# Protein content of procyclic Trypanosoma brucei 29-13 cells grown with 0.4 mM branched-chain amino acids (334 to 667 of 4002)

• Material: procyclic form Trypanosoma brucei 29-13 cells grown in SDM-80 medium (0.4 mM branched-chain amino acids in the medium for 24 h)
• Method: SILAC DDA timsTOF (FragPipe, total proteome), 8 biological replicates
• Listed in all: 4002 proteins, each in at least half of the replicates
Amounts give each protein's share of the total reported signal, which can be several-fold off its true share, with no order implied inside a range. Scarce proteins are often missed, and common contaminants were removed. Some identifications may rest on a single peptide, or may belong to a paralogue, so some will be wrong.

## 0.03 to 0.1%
gene	description
ENCR	Putative enoyl-CoA reductase
PBP1	PAB1-binding protein 1
Tb05.5K5.130	Paraflagellar rod component Par4, putative
Tb05.5K5.150	Small GTP-binding protein, putative
Tb10.v4.0045	
Tb10.v4.0247	
Tb11.0400	P27 protein
Tb11.1220	IQ calmodulin-binding protein
Tb11.1240	
Tb11.v5.0171	
Tb11.v5.0181	
Tb11.v5.0214	
Tb11.v5.0256	
Tb11.v5.0261	
Tb11.v5.0263	
Tb11.v5.0265	
Tb11.v5.0356	
Tb11.v5.0366	
Tb11.v5.0394	
Tb11.v5.0537	
Tb11.v5.0567	
Tb11.v5.0587	
Tb11.v5.0636	
Tb11.v5.0718	
Tb11.v5.0741	
Tb11.v5.0797	
Tb11.v5.0820	
TB927.1.1670	ARM-like helical domain-containing protein
TB927.1.180	Retrotransposon hot spot (RHS) protein, putative retrotransposon hot spot protein 1 (RHS1), putative
TB927.1.2230	Calpain-like protein, putative
Tb927.1.2570	
TB927.1.2670	Sperm-associated antigen 6
TB927.1.2750	Uncharacterized protein
TB927.1.3310	Uncharacterized protein
TB927.1.3950	Alanine aminotransferase, putative
TB927.1.4310	Flagellar attachment zone protein 1 conserved domain-containing protein
TB927.1.4690	type I protein arginine methyltransferase
TB927.1.880	Midasin
Tb927.10.10140	
Tb927.10.10280	
Tb927.10.10390	
Tb927.10.1050	
Tb927.10.1080	
Tb927.10.10880	
Tb927.10.1170	
Tb927.10.11760	
Tb927.10.12510	
Tb927.10.12840	
Tb927.10.13280	
Tb927.10.13670	
Tb927.10.1400	
Tb927.10.14150	
Tb927.10.14180	
Tb927.10.1420	
Tb927.10.14500	
Tb927.10.14700	
Tb927.10.14750	
Tb927.10.14780	
Tb927.10.14790	
Tb927.10.1490	
Tb927.10.14950	
Tb927.10.14980	
Tb927.10.15120	
Tb927.10.15530	
Tb927.10.16100	
Tb927.10.1630	
Tb927.10.1730	
Tb927.10.230	
Tb927.10.2640	
Tb927.10.270	
Tb927.10.280	
Tb927.10.290	
Tb927.10.2900	
Tb927.10.3370	
Tb927.10.3520	
Tb927.10.3560	
Tb927.10.3660	
Tb927.10.3710	
Tb927.10.3840	
Tb927.10.4120	
Tb927.10.450	
Tb927.10.4640	
Tb927.10.4710	
Tb927.10.4980	
Tb927.10.5010	
Tb927.10.5360	
Tb927.10.5460	
Tb927.10.5840	
Tb927.10.5940	
Tb927.10.6070	
Tb927.10.6630	
Tb927.10.6800	
Tb927.10.7230	
Tb927.10.7440	
Tb927.10.7680	
Tb927.10.7700	
Tb927.10.9250	
Tb927.10.9440	
Tb927.10.9820	
Tb927.11.10060	
Tb927.11.10480	
Tb927.11.10510	
Tb927.11.10560	
Tb927.11.10790	
Tb927.11.11250	
Tb927.11.11475	
Tb927.11.11690	
Tb927.11.11965	
Tb927.11.12530	
Tb927.11.12680	
Tb927.11.12820	
Tb927.11.13570	
Tb927.11.14090	
Tb927.11.14120	
Tb927.11.14190	
Tb927.11.1430	
Tb927.11.14730	
Tb927.11.14780	
Tb927.11.15040	
Tb927.11.15100	
Tb927.11.15420	
Tb927.11.1560	
Tb927.11.15910	
Tb927.11.16200	
Tb927.11.1890	
Tb927.11.190	
Tb927.11.2430	
Tb927.11.260	
Tb927.11.2670	
Tb927.11.3030	
Tb927.11.3310	
Tb927.11.3740	
Tb927.11.4190	
Tb927.11.4900	
Tb927.11.5090	
Tb927.11.510	
Tb927.11.5180	
Tb927.11.5300	
Tb927.11.5400	
Tb927.11.550	
Tb927.11.6170	
Tb927.11.6210	
Tb927.11.630	
Tb927.11.6500	
Tb927.11.6740	
Tb927.11.7020	
Tb927.11.720	
Tb927.11.7350	
Tb927.11.7900	
Tb927.11.8050	
Tb927.11.900	
Tb927.11.9130	
Tb927.11.9220	
Tb927.11.9400	
Tb927.11.9700	
Tb927.11.9720	
Tb927.11.980	
Tb927.11.9890	
Tb927.2.1210	
Tb927.2.2440	
Tb927.2.340	
Tb927.2.3610	
Tb927.2.3780	
Tb927.2.3800	
Tb927.2.4400	
Tb927.2.4550	
Tb927.2.560	
Tb927.2.5800	
Tb927.2.6050	
Tb927.3.1030	
Tb927.3.1120	
Tb927.3.1590	
Tb927.3.2100	
Tb927.3.2180	
Tb927.3.2490	
Tb927.3.2880	
Tb927.3.2960	
Tb927.3.3410	
Tb927.3.3450	
Tb927.3.3460	
Tb927.3.3560	
Tb927.3.3690	
Tb927.3.3750	
Tb927.3.4680	
Tb927.3.4880	
Tb927.3.5340	
Tb927.3.5370	
Tb927.3.5530	
Tb927.3.5620	
Tb927.3.780	
Tb927.4.1080	
Tb927.4.1360	
Tb927.4.1860	
Tb927.4.1930	
Tb927.4.2080	
Tb927.4.3060	
Tb927.4.3320	
Tb927.4.3790	
Tb927.4.3810	
Tb927.4.4070	
Tb927.4.450	
Tb927.4.870	
Tb927.5.1210	
Tb927.5.1470	
Tb927.5.1660	
Tb927.5.1710	
Tb927.5.1780	
Tb927.5.2080	
Tb927.5.2530	
Tb927.5.2780	
Tb927.5.3120	
Tb927.5.3400	
Tb927.5.3820	
Tb927.5.4460	Major vault protein
Tb927.5.580	
Tb927.5.800	
Tb927.6.1000	
Tb927.6.1090	
Tb927.6.1470	
Tb927.6.1500	
Tb927.6.2060	
Tb927.6.2360	
Tb927.6.2420	
Tb927.6.3050	
Tb927.6.3650	
Tb927.6.4000	
Tb927.6.4090	
Tb927.6.4670	
Tb927.7.1300	
Tb927.7.1670	
Tb927.7.1780	
Tb927.7.210	
Tb927.7.2170	
Tb927.7.230	
Tb927.7.2400	
Tb927.7.2500	
Tb927.7.2550	
Tb927.7.2700	
Tb927.7.3370	
Tb927.7.3440	
Tb927.7.3620	
Tb927.7.3740	
Tb927.7.3980	
Tb927.7.4070	
Tb927.7.4220	
Tb927.7.5210	
Tb927.7.5340	
Tb927.7.570	
Tb927.7.5940	
Tb927.7.6850	
Tb927.7.6910	
Tb927.7.7040	
Tb927.8.1170	
Tb927.8.1270	
Tb927.8.1440	
Tb927.8.1510	
Tb927.8.1550	
Tb927.8.1590	
Tb927.8.1600	
Tb927.8.1610	
Tb927.8.1860	
Tb927.8.1870	
Tb927.8.2160	
Tb927.8.2520	
Tb927.8.3060	
Tb927.8.3250	
Tb927.8.4430	
Tb927.8.4580	
Tb927.8.4780	
Tb927.8.4820	
Tb927.8.4950	
Tb927.8.5330	
Tb927.8.5880	
Tb927.8.6150	
Tb927.8.6240	
Tb927.8.6390	
Tb927.8.6580	Succinate dehydrogenase
Tb927.8.7020	
Tb927.8.7040	
Tb927.8.7530	
Tb927.8.890	
Tb927.8.900	
Tb927.8.980	
Tb927.9.11540	
Tb927.9.13650	
Tb927.9.1380	
Tb927.9.13990	
Tb927.9.14160	
Tb927.9.15470	
Tb927.9.2900	
Tb927.9.4310	
Tb927.9.5040	
Tb927.9.5190	
Tb927.9.5210	
Tb927.9.5890	
Tb927.9.6310	
Tb927.9.6920	
Tb927.9.7520	
Tb927.9.7550	
Tb927.9.7770	
Tb927.9.8000	
Tb927.9.8410	
Tb927.9.8820	
Tb927.9.8990	
Tb927.9.9450	
Tb927.9.9670	
Tb927.9.9820	

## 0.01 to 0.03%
• Tb11.v5.0668
• Tb927.1.720
• Tb927.10.13180
• Tb927.10.15720
• Tb927.10.3650
• Tb927.10.8170
• Tb927.10.9740
• Tb927.11.10240
• Tb927.11.10540
• Tb927.11.12230
• Tb927.11.16090
• Tb927.11.2510
• Tb927.11.6790
• Tb927.11.7840
• Tb927.11.8160
• Tb927.11.9420
• Tb927.3.2090
• Tb927.4.4490
• Tb927.4.590
• Tb927.6.2230
• Tb927.6.2280
• Tb927.6.3840
• Tb927.7.4290
• Tb927.7.5160
• Tb927.8.5250
• Tb927.8.6070
• Tb927.9.12730